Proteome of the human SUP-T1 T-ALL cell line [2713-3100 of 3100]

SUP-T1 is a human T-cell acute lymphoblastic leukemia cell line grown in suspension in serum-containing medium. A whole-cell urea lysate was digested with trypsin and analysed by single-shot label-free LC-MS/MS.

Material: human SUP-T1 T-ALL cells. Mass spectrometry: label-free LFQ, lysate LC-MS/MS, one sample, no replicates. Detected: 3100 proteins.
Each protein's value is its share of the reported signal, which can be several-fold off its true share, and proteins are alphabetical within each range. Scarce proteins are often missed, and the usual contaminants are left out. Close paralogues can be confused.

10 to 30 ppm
- AAK1
- ADPGK
- ANKRD17
- ANKRD39
- BOLA3
- BPTF
- CD1B/CD1E
- CD320
- CDK12
- CEP170/CEP170P1
- CHD1
- CHD3
- CHI3L2
- CHUK
- CMTM6
- COG4
- CWC22
- DCAF8
- DLGAP5
- DSCC1
- EARS2
- ELOA
- FAM107B
- GLA
- GRK2
- GTF3C2
- HAUS6
- IKZF3
- ILVBL
- INTS11
- INTS7
- ITCH/WWP1
- JADE3
- LAGE3
- LIN28B
- MAX
- MORC3
- MPHOSPH8
- MRPL19
- MRPL48
- MTOR
- MYCBP2
- MYO18A
- NEMF
- NOC3L
- PCK2/PCK1
- PMS2/PMS2P3/PMS2P11/…
- PPT2
- PRKAG1
- PSMG3
- RAMAC
- RBM19
- RBM7
- RIMOC1
- RING1
- SCAMP4
- SFSWAP
- SLC35A4
- SPAG5
- SPC25
- STIM1/STIM2
- STRIP1/STRIP2
- SUGP1
- TNPO2
- TOX4
- TXN2
- UBL4A
- UNC119B
- URB2
- USP13
- USP22/USP27X/USP51
- UTP23
- VRK3
- WAC
- YTHDC2
- ZHX2

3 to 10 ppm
- ACAP1
- ACBD6
- ACOT8
- AFG2B
- AIDA
- AKAP11
- AKT1
- ALG1
- AMFR
- ANAPC16
- ANKMY2
- APOO
- ARHGAP35
- ARID4B
- ARIH2
- ARL2BP
- ARMCX3
- ASCC3
- ATAD5
- ATP1A3
- ATP2C1
- ATPAF2
- AURKA
- BAZ2A
- BCL7B
- BICD2
- BLOC1S1
- BRAT1
- BRD1
- BRI3BP/ARHGEF17
- BROX
- BUD23
- CAMK2D
- CBX4
- CCDC134
- CCDC51
- CCDC59
- CCNB2
- CCNDBP1
- CD5
- CD6
- CDK7/DCLK3
- CENPB
- CENPC
- CENPH
- CHAC2
- CHD2
- CHD9
- CHID1
- CHTF18
- CKAP2L
- CLK3
- CNOT10
- COG3
- COMMD1
- CRK
- CRYL1
- CSNK1D
- CWC25
- CXCR4
- CXorf38
- CYB5R1
- CYP20A1
- DCAF5
- DHX37
- DNAJC21
- DNMT3B
- DTL
- DUS2
- DYNC1LI2
- DYNC2I2
- EIF2D
- ELMO2
- ELP4
- ENPP4
- EPB41L5
- ERCC5
- EYA3
- FAM120B
- FAM91A1
- FHL2
- FNTB
- FOXP4
- FOXRED1
- GADD45GIP1
- GALE
- GAN
- GATA3/GATA2
- GFM2
- GGA3
- GHITM
- GIT2
- GLE1
- GNA15
- GOLGA2
- GOLT1B
- GOSR2
- GPALPP1
- GPHN
- GSE1
- GTF2H2C/GTF2H2
- GYG1
- H1-0
- HARS2
- HAUS7
- HAUS8
- HECTD3
- HUS1
- IMP4
- INTS10
- INTS4
- INTS5
- ITK
- JMJD6
- KANSL1
- KANSL3
- KATNA1/KATNAL1
- KATNB1
- KDM4B
- KIAA2013
- KIF14
- KIF18B
- KIF21A
- KLC4
- KMT2A
- KNSTRN
- LEMD2
- LIMA1
- LMAN2L
- LMBRD1
- LPXN
- LRPAP1
- LRRFIP2
- LUZP1
- MAGED1
- MAP3K7
- MARK3
- MARS2
- MED1
- MED15
- MED16
- MED17
- MED27
- MED31
- MED4
- MEF2D/MEF2C
- MGA
- MIA2
- MKLN1
- MPG
- MRPL20
- MRPL28
- MRPL55
- MRPS18A
- MSTO1
- MTR
- MZT2A/MZT2B
- NABP2/NABP1
- NACC1
- NBAS
- NCKIPSD
- NDUFAF3
- NDUFB7
- NFKBIB
- NKTR
- NOTCH1
- NSD3
- NTHL1
- NUDT15
- NUF2
- OIP5
- ORC6
- OVCA2
- PARG
- PAWR
- PAXIP1
- PCCB
- PCF11
- PCYT2
- PDCD4
- PDF
- PDK1/PDK2
- PDK3
- PDRG1
- PEX11B
- PHF10
- PHF3
- PMF1
- PNKD
- POLR1B
- POLR3D
- POLRMT
- PPFIA1
- PPIP5K2/PPIP5K1
- PRC1
- PRCC
- PRCP
- PRRC2C
- PRUNE1
- PSD4
- PSTPIP2
- PURB
- RAB2B
- RABL3
- RAI1
- RANBP10
- RBM6
- RBMS1/RBMS3
- RCHY1
- REPIN1
- RETREG3
- RFT1
- RNF220
- RNF4
- RPAIN
- RPF1
- RPS6KA1
- RPTOR
- SCAF1
- SCAF11
- SEL1L
- SELENOI
- SELPLG
- SH3GL3
- SHOC2
- SINHCAF
- SMG8
- SMPD3
- SPDL1
- SPNS1
- SQLE
- SRFBP1
- STK10
- STK17B
- STX16
- STX8
- SURF1
- SVIL
- SYNE2
- SYNRG
- TAF6
- TAMM41
- TARBP2
- TBC1D10B
- TBC1D23
- TBC1D9B
- TCAF1
- TDP1
- TFAP4
- TFB1M
- TGFB1
- TIMM22
- TLK1
- TMEM106B
- TMX3
- TNKS1BP1
- TNRC6B
- TOP3A
- TOX/TOX2/TOX3
- TRIAP1
- TRIP11
- TSSC4
- TTC33
- TTC5
- TTI2
- TUBA4A
- TWF1
- UBR1
- UCKL1
- URI1
- USP36
- VCPIP1
- VPS37B
- VPS45
- VPS52
- VTI1A
- VTI1B
- WDR11
- WDR37
- WDR47
- WDR62
- WDR91
- WNK2/WNK3
- XPC
- XPO6
- ZC3H13
- ZEB1
- ZFAND6
- ZFC3H1
- ZMYND8
- ZNF22/ZNF227
- ZNG1A/ZNG1B/ZNG1E/…
- ZNHIT6

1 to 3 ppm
- CHMP7
- KIF5C/KIF5A
- MMACHC
- MORF4L2
- ORC1
- PACC1
- PAPOLG
- R3HCC1
- RBM23
- RELCH
- RLF
- SCRN3
- TNIP1
- TRAPPC6B
- TSC2
- TTC7A
- ZNF280D
- ZZEF1

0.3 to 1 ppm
- CHML